# vma5 (V-type proton ATPase subunit C), Schizosaccharomyces pombe

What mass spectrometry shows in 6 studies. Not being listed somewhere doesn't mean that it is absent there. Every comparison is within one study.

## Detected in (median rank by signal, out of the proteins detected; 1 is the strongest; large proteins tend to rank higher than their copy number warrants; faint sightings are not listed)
  cultured cells	#670 of 1800 (4 studies, 650 to 740)

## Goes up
  Schizosaccharomyces pombe whole-cell lysates; phosphate-free medium for 12 h vs before starvation: 1.4x
  Schizosaccharomyces pombe whole-cell lysates; phosphate-free medium for 24 h vs before starvation: 1.6x
  culture medium of Schizosaccharomyces pombe cells grown in defined synthetic medium for 12 h; phosphate starvation for 12 h vs phosphate-replete medium: 6.9x (n=3)